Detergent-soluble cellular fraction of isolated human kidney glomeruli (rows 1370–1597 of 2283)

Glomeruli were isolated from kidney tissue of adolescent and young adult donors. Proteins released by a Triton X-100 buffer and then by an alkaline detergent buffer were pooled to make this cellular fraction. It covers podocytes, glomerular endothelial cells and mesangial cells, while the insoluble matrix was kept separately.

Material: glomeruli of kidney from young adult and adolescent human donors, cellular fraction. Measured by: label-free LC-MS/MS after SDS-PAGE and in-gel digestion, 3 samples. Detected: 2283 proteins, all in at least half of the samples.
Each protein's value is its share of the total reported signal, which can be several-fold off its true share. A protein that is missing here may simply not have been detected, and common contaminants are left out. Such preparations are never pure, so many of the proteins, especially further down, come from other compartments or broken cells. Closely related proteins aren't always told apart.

Gene,Name,Amount (ppm),Found in,Known location
AP2S1,AP-2 complex subunit sigma,41,3/3,
CASK,Peripheral plasma membrane protein CASK,41,3/3,nucleus and cytoplasm
TTN,Titin,41,3/3,cytoplasm and nucleus
STIM1,STIM1,41,3/3,
LRRC8A,Volume-regulated anion channel subunit LRRC8A,41,3/3,cell membrane and lysosome
LRRC32,Transforming growth factor beta activator LRRC32,41,3/3,cell membrane and cell surface
CAPG,Macrophage-capping protein,40,3/3,nucleus and cytoplasm
MPC1,Mitochondrial pyruvate carrier 1,40,3/3,mitochondrion
GFM1,"Elongation factor G, mitochondrial",40,3/3,
PSMB6,Proteasome subunit beta type-6,40,3/3,cytoplasm and nucleus
APOA1BP,NAD(P)H-hydrate epimerase,40,3/3,
SPRYD4,SPRY domain-containing protein 4,40,3/3,
COX15,Heme A synthase COX15,40,3/3,mitochondrion
HCCS,Holocytochrome c-type synthase,40,3/3,mitochondrion and membrane
RPS19,Small ribosomal subunit protein eS19,40,3/3,cytoplasm and nucleus
GRB2,Grb2 protein,40,3/3,
HNRNPUL2-BSCL2,Heterogeneous nuclear ribonucleoprotein U-like protein 2,40,3/3,
DBI,acyl-CoA-binding protein,40,3/3,
GOLIM4,Golgi integral membrane protein 4,40,3/3,Golgi and endosome membrane
FHL2,Four and a half LIM domains protein 2,40,3/3,cytoplasm and nucleus
BPNT1,"3'(2'),5'-bisphosphate nucleotidase 1",40,3/3,
NDRG2,cytoplasmic protein Ndr1,39,3/3,
NUMA1,"Nuclear mitotic apparatus protein 1, isoform CRA_c",39,3/3,
HINT1,Adenosine 5'-monophosphoramidase HINT1,39,3/3,cytoplasm and nucleus
EPRS1,Bifunctional glutamate/proline--tRNA ligase,39,3/3,cytoplasm and cytosol
MFN1,Mitofusin-1,39,3/3,mitochondrion and cytoplasm
NAGA,Alpha-N-acetylgalactosaminidase,39,3/3,lysosome
PTDSS1,"cDNA FLJ75839, highly similar to Homo sapiens phosphatidylserine synthase 1 (PTDSS1), mRNA",39,3/3,
MIA2,Endoplasmic reticulum export factor CTAGE5,39,3/3,
HNRNPH2,Heterogeneous nuclear ribonucleoprotein H2,39,3/3,nucleus and nucleoplasm
C5,Complement C5,39,3/3,secreted and target cell membrane
MANF,Mesencephalic astrocyte-derived neurotrophic factor,39,3/3,secreted and endoplasmic reticulum
EPB41L3,"cDNA FLJ46689 fis, clone TRACH3012106, highly similar to Band 4.1-like protein 3",38,3/3,
MFAP4,Microfibril-associated glycoprotein 4,38,3/3,secreted and extracellular space
LRMP,"Lymphoid-restricted membrane protein, isoform CRA_a",38,2/3,
ABCB8,"CDNA FLJ37317 fis, clone BRAMY2017455, highly similar to Homo sapiens ATP-binding cassette protein M-ABC1 mRNA",38,3/3,
PTPRG,Receptor-type tyrosine-protein phosphatase gamma,38,3/3,membrane
RACK1,Receptor of-activated protein C kinase 1,38,3/3,
PNPLA6,Patatin-like phospholipase domain-containing protein 6,38,3/3,endoplasmic reticulum
SPPL2A,Signal peptide peptidase-like 2A,38,3/3,late endosome membrane and lysosome
DNAJC10,DnaJ homolog subfamily C member 10,38,3/3,endoplasmic reticulum
DDB1,DNA damage-binding protein 1,38,3/3,cytoplasm and nucleus
EEF1B2,Elongation factor 1-beta,38,3/3,
AGTR1,"angiotensin II receptor, type 1, isoform CRA_a",38,3/3,
NAPG,Gamma-soluble NSF attachment protein,38,3/3,membrane and Golgi
TPM2,Tropomyosin beta chain,38,3/3,cytoplasm and cytoskeleton
SCRN2,Secernin-2,37,3/3,
TMEM65,Transmembrane protein 65,37,3/3,cell membrane and mitochondrion
PRKAG1,5'-AMP-activated protein kinase subunit gamma-1,37,3/3,
CXADR,Coxsackievirus and adenovirus receptor,37,3/3,cell membrane and basolateral cell membrane
LY75,Lymphocyte antigen 75,37,3/3,membrane
NAPRT,Nicotinate phosphoribosyltransferase,37,3/3,cytoplasm and cytosol
AAAS,Aladin,37,3/3,nucleus and nuclear pore complex
CFHR1,Complement factor H-related protein 1,37,3/3,secreted
SMC1A,Structural maintenance of chromosomes protein 1A,37,3/3,nucleus and chromosome
SNRPB,Small nuclear ribonucleoprotein-associated protein,37,3/3,
NSF,"cDNA, FLJ78956, highly similar to Vesicle-fusing ATPase",37,3/3,
SMC3,Structural maintenance of chromosomes protein,37,3/3,
APRT,Adenine phosphoribosyltransferase,37,3/3,cytoplasm
RCN2,Reticulocalbin-2,37,3/3,endoplasmic reticulum
HAAO,"3-hydroxyanthranilate 3,4-dioxygenase",37,3/3,cytoplasm and cytosol
BCAP29,B-cell receptor-associated protein 29,37,3/3,
GCSH,"Glycine cleavage system H protein, mitochondrial",37,3/3,
A0A087WXS7,,37,3/3,
PABPC1,"poly(A) binding protein, cytoplasmic 1, isoform CRA_c",36,3/3,
LARS2,"Leucine--tRNA ligase, mitochondrial",36,3/3,mitochondrion
SLC25A46,Mitochondrial outer membrane protein SLC25A46,36,3/3,mitochondrion
TPM3,"cDNA, FLJ96568, highly similar to Homo sapiens tropomyosin 3 (TPM3), mRNA",36,3/3,
PDLIM5,enigma homolog,36,3/3,
P4HA1,Prolyl 4-hydroxylase subunit alpha-1,36,3/3,endoplasmic reticulum
UCHL1,Ubiquitin carboxyl-terminal hydrolase isozyme L1,36,3/3,cytoplasm and endoplasmic reticulum
DPP7,Dipeptidyl peptidase 2,36,3/3,lysosome and cytoplasmic vesicle
TIMM13,Mitochondrial import inner membrane translocase subunit Tim13,36,3/3,mitochondrion
BRI3BP,BRI3-binding protein,36,3/3,mitochondrion
RPS13,Small ribosomal subunit protein uS15,36,3/3,cytoplasm and nucleus
GPR89B,"cDNA FLJ55546, highly similar to Protein GPR89A",36,3/3,
DDRGK1,DDRGK domain-containing protein 1,35,3/3,endoplasmic reticulum
PIGT,GPI transamidase component PIG-T,35,3/3,
SNRPD3,Small nuclear ribonucleoprotein Sm D3,35,3/3,cytoplasm and cytosol
HPRT1,Hypoxanthine-guanine phosphoribosyltransferase,35,3/3,cytoplasm
SLC30A7,Zinc transporter 7,35,3/3,Golgi and cytoplasmic vesicle
DHRSX,Polyprenol dehydrogenase,35,3/3,lipid droplet and secreted
ARCN1,Coatomer subunit delta,35,3/3,cytoplasm and Golgi
ARSE,Arylsulfatase E,35,3/3,
PVR,"cDNA FLJ36858 fis, clone ASTRO2015185, highly similar to POLIOVIRUS RECEPTOR",35,3/3,
ATIC,"cDNA FLJ57133, highly similar to Bifunctional purine biosynthesis protein PURH",35,3/3,
CPD,Carboxypeptidase D,35,3/3,cell membrane
RENBP,N-acylglucosamine 2-epimerase,35,3/3,
XPO7,exportin-7,35,3/3,
NCCRP1,F-box only protein 50,35,3/3,cytoplasm
PNPLA8,Calcium-independent phospholipase A2-gamma,35,3/3,
ABHD11,sn-1-specific diacylglycerol lipase ABHD11,35,3/3,mitochondrion
ATP2C1,Calcium-transporting ATPase type 2C member 1,35,3/3,Golgi
RPS12,Small ribosomal subunit protein eS12,35,3/3,cytoplasm and nucleus
CRIP2,Cysteine-rich protein 2,35,3/3,
TMBIM6,Bax inhibitor 1,35,3/3,
IBA57,"Iron-sulfur cluster assembly factor IBA57, mitochondrial",34,3/3,mitochondrion
YIF1A,Protein YIF1A,34,3/3,endoplasmic reticulum and Golgi
TGOLN2,Trans-Golgi network integral membrane protein 2,34,3/3,cell membrane and Golgi
KIAA1715,Endoplasmic reticulum junction formation protein lunapark,34,3/3,
SRP9,Signal recognition particle 9 kDa protein,34,3/3,cytoplasm
DARS,"aspartyl-tRNA synthetase, isoform CRA_b",34,3/3,
RPL7,60S ribosomal protein L7,34,3/3,
CLTB,Clathrin light chain B,34,3/3,cytoplasmic vesicle membrane and membrane
MAN1A1,"Mannosyl-oligosaccharide 1,2-alpha-mannosidase IA",34,3/3,Golgi
OSBP,Oxysterol-binding protein 1,34,3/3,cytoplasm and cytosol
TSFM,"Elongation factor Ts, mitochondrial",34,3/3,
COL14A1,Collagen alpha-1(XIV) chain,34,3/3,secreted and extracellular space
DHTKD1,2-oxoadipate dehydrogenase complex component E1,34,3/3,mitochondrion
TOMM20,Mitochondrial import receptor subunit TOM20 homolog,34,3/3,mitochondrion
YES1,Tyrosine-protein kinase,34,3/3,
PLPBP,Pyridoxal phosphate homeostasis protein,33,3/3,
EHD1,"cDNA FLJ55347, highly similar to EH-domain-containing protein 1",33,3/3,
SORL1,Sortilin-related receptor,33,3/3,Golgi and endosome membrane
ERGIC2,Cd002 protein,33,3/3,
TINAGL1,Tubulointerstitial nephritis antigen-like,33,3/3,secreted
AP1M1,"cDNA FLJ14622 fis, clone NT2RP2000147, highly similar to Adaptor-related protein complex 1 mu-1 subunit",33,3/3,
ARPC5L,Actin-related protein 2/3 complex subunit 5-like protein,33,3/3,cytoplasm and cytoskeleton
SCAMP3,Secretory carrier-associated membrane protein 3,33,3/3,membrane
TIMM9,Mitochondrial import inner membrane translocase subunit Tim9,33,3/3,mitochondrion
ELOVL5,Elongation of very long chain fatty acids protein,33,3/3,
GIMAP1-GIMAP5,GIMAP1-GIMAP5 readthrough,33,3/3,
GGCT,Gamma-glutamylcyclotransferase,33,3/3,
TPD52L2,Tumor protein D54,33,3/3,
GALE,UDP-glucose 4-epimerase,32,3/3,
MMAA,"Methylmalonic aciduria type A protein, mitochondrial",32,3/3,mitochondrion and cytoplasm
TMEM192,Transmembrane protein 192,32,3/3,lysosome and late endosome
PCYT1A,Choline-phosphate cytidylyltransferase A,32,3/3,cytoplasm and cytosol
MYLK,"Myosin light chain kinase, smooth muscle",32,3/3,cytoplasm and cell projection
PEF1,Peflin,32,3/3,cytoplasm and endoplasmic reticulum
FKBP4,Peptidyl-prolyl cis-trans isomerase FKBP4,32,3/3,cytoplasm and cytosol
PGM2,Phosphopentomutase,32,3/3,cytoplasm and cytosol
C7,"cDNA, FLJ93143, highly similar to Homo sapiens complement component 7 (C7), mRNA",32,3/3,
MELTF,Melanotransferrin,32,3/3,cell membrane
DHX15,"cDNA FLJ55635, highly similar to pre-mRNA-splicing factorATP-dependent RNA helicase DHX15",32,3/3,
DMAC2L,"ATP synthase subunit s, mitochondrial",32,3/3,mitochondrion
SLC8A1,Sodium/calcium exchanger 1,32,3/3,cell membrane
RTCB,RNA-splicing ligase RtcB homolog,31,3/3,nucleus and cytoplasm
EHD2,"cDNA FLJ53453, highly similar to EH-domain-containing protein 2",31,3/3,
IL1RL1,Interleukin-1 receptor-like 1,31,3/3,
RHOB,Rho-related GTP-binding protein RhoB,31,3/3,late endosome membrane and cell membrane
ERG28,Ergosterol biosynthetic protein 28 homolog,31,3/3,endoplasmic reticulum
HNRNPL,Heterogeneous nuclear ribonucleoprotein L,31,3/3,
ADAM9,Disintegrin and metalloproteinase domain-containing protein 9,31,3/3,cell membrane and secreted
NAXD,ATP-dependent (S)-NAD(P)H-hydrate dehydratase,31,3/3,mitochondrion
ENPP4,Bis(5'-adenosyl)-triphosphatase ENPP4,31,3/3,cell membrane
TSPAN6,tetraspanin,31,3/3,
SNRPE,Small nuclear ribonucleoprotein E,31,3/3,cytoplasm and cytosol
PSMB5,Proteasome subunit beta type-5,31,3/3,cytoplasm and nucleus
H6PD,GDH/6PGL endoplasmic bifunctional protein,31,3/3,endoplasmic reticulum
ECHDC1,Ethylmalonyl-CoA decarboxylase,31,3/3,cytoplasm and cytosol
DLG1,Disks large homolog 1,31,3/3,cell membrane and basolateral cell membrane
F8WAN9,GMP reductase,30,3/3,
IARS1,"isoleucine--tRNA ligase, cytoplasmic",30,3/3,
EEA1,Early endosome antigen 1,30,3/3,cytoplasm and early endosome membrane
TIMM23,Mitochondrial import inner membrane translocase subunit Tim23,30,3/3,mitochondrion
S4R3Q9,Mitochondrial inner membrane protein OXA1L,30,3/3,
TP53I11,Tumor protein p53-inducible protein 11,30,3/3,
PIGK,GPI-anchor transamidase,30,3/3,endoplasmic reticulum
FMO4,Dimethylaniline monooxygenase [N-oxide-forming] 4,30,3/3,microsome membrane and endoplasmic reticulum
ADGRL4,Adhesion G protein-coupled receptor L4,30,3/3,cell membrane
NAGK,N-acetyl-D-glucosamine kinase,30,3/3,
RPLP2,Large ribosomal subunit protein P2,30,3/3,
PSMC6,26S proteasome regulatory subunit 10B,30,3/3,
AP3D1,Ap3d1 protein,30,3/3,
FAHD2A,"Oxaloacetate tautomerase FAHD2A, mitochondrial",30,3/3,mitochondrion
FN3K,Fructosamine-3-kinase,30,3/3,
HP,Haptoglobin,30,3/3,secreted
LGMN,LGMN protein,30,3/3,
PTBP1,"polypyrimidine tract binding protein 1, isoform CRA_b",30,3/3,
CLCNKB,chloride channel protein,30,3/3,
DCTN1,Dynactin subunit 1,30,3/3,cytoplasm and cytoskeleton
PROCR,Endothelial protein C receptor,30,3/3,membrane
KCTD12,"cDNA FLJ46506 fis, clone THYMU3030752, highly similar to BTB/POZ domain-containing protein KCTD12",30,3/3,
PIGS,GPI-anchor transamidase component PIGS,29,3/3,endoplasmic reticulum
BCKDK,Branched-chain alpha-ketoacid dehydrogenase kinase,29,3/3,mitochondrion
TMTC3,"cDNA FLJ52097, weakly similar to Homo sapiens transmembrane and tetratricopeptide repeat containing 1 (TMTC1), mRNA",29,3/3,
VAMP7,Vesicle-associated membrane protein 7,29,3/3,cytoplasmic vesicle and secretory vesicle membrane
ST6GAL1,"Beta-galactoside alpha-2,6-sialyltransferase 1",29,3/3,Golgi and secreted
ALG1,Chitobiosyldiphosphodolichol beta-mannosyltransferase,29,3/3,endoplasmic reticulum
CEMIP2,Cell surface hyaluronidase CEMIP2,29,3/3,cell membrane
SLC12A4,Solute carrier family 12 member 4,29,3/3,cell membrane
DHCR7,"cDNA FLJ77740, highly similar to Homo sapiens 7-dehydrocholesterol reductase, mRNA",29,3/3,
ARL1,ADP-ribosylation factor-like protein 1,28,3/3,
GNG7,Guanine nucleotide-binding protein G(I)/G(S)/G(O) subunit gamma-7,28,3/3,cell membrane
RPL13A,60S ribosomal protein L13a,28,3/3,
GJA5,Gap junction alpha-5 protein,28,3/3,cell membrane and cell junction
LAMA2,Laminin subunit alpha-2,28,3/3,
PLSCR4,Phospholipid scramblase,28,3/3,
ALG12,"Dol-P-Man:Man(7)GlcNAc(2)-PP-Dol alpha-1,6-mannosyltransferase",28,3/3,endoplasmic reticulum
L2HGDH,"cDNA FLJ76725, highly similar to Homo sapiens L-2-hydroxyglutarate dehydrogenase (L2HGDH), mRNA",28,3/3,
PSMD3,"cDNA FLJ56054, highly similar to 26S proteasome non-ATPase regulatory subunit 3",28,3/3,
MATR3,Matrin-3,28,3/3,
APOA4,Apolipoprotein A-IV,28,3/3,secreted
RPL15,ribosomal protein L15,28,3/3,
SLC2A3,"Solute carrier family 2, facilitated glucose transporter member 3",28,3/3,cell membrane and perikaryon
FSCN1,Fascin,28,3/3,cytoplasm and cytosol
ISYNA1,"cDNA FLJ57998, highly similar to Homo sapiens myo-inositol 1-phosphate synthase A1 (ISYNA1), mRNA",28,3/3,
LRBA,Lipopolysaccharide-responsive and beige-like anchor protein,28,3/3,cell membrane and endoplasmic reticulum
ALDH1A2,retinal dehydrogenase 2,28,3/3,
FGA,Fibrinogen alpha chain,28,3/3,secreted
CHMP6,charged multivesicular body protein 6,28,3/3,
SYNE1,Spectrin-like protein of the nuclear envelope and Golgi,28,3/3,
SLC67A1,Solute carrier family 22 member 18,27,3/3,
TPCN1,Two pore calcium channel protein 1,27,3/3,
SMU1,WD40 repeat-containing protein SMU1,27,3/3,cytoplasm and nucleus
MRPL44,Large ribosomal subunit protein mL44,27,3/3,mitochondrion
PDZK1IP1,PDZK1-interacting protein 1,27,3/3,apical cell membrane
FKBP11,peptidylprolyl isomerase,27,3/3,
PSMB3,Proteasome subunit beta type-3,27,3/3,cytoplasm and nucleus
EPB41L5,Band 4.1-like protein 5,27,3/3,cytoplasm and cell junction
GGCX,gamma-glutamyl carboxylase,27,3/3,
C4B,Complement C4-B,27,3/3,
SLC16A1,"cDNA FLJ53381, highly similar to Monocarboxylate transporter 1",27,3/3,
MRPS22,Small ribosomal subunit protein mS22,27,3/3,mitochondrion
ACY3,N-acyl-aromatic-L-amino acid amidohydrolase (carboxylate-forming),27,3/3,apical cell membrane and cytoplasm
GPT,Alanine aminotransferase 1,27,3/3,cytoplasm
CERS6,Ceramide synthase 6,27,3/3,endoplasmic reticulum
STXBP1,Syntaxin-binding protein 1,27,3/3,cytoplasm and cytosol
SLCO3A1,Solute carrier organic anion transporter family member 3A1,27,3/3,basolateral cell membrane and apical cell membrane
G6PC,"Glucose-6-phosphatase, catalytic (Glycogen storage disease type I, von Gierke disease), isoform CRA_a",26,3/3,
TM7SF2,Delta(14)-sterol reductase TM7SF2,26,3/3,microsome membrane and endoplasmic reticulum
RPS9,Rps9 protein,26,3/3,
CORO2B,Coronin-2B,26,3/3,cytoplasm and cytoskeleton
B3GNT1,"cDNA PSEC0037 fis, clone NT2RP1000800, highly similar to N-acetyllactosaminidebeta-1,3-N-acetylglucosaminyltransferase",26,3/3,
CORO1B,Coronin-1B,26,3/3,cytoplasm and cytoskeleton
LAMTOR1,Ragulator complex protein LAMTOR1,26,3/3,lysosome and late endosome membrane
ATP6AP2,Renin receptor,26,3/3,